## CELE_ZC8.6 (Phosphatidylinositol 4-kinase type 2) in Caenorhabditis elegans

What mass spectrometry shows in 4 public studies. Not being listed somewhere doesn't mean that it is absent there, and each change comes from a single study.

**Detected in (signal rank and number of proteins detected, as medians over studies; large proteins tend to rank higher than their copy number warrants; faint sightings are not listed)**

  whole animal	rank 2700 of 6000 (1 study)
  young adult	rank 3400 of 5200 (2 studies)

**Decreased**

  UV-B (60 mJ/cm2, 6 h) vs mock treatment, in whole L1 larvae of Caenorhabditis elegans (wild type N2): 1.8× (n=5)
  UV-B (60 mJ/cm2, 6 h) vs mock treatment, in whole L1 larvae of Caenorhabditis elegans lin-52(n771) mutants: 1.8× (n=5)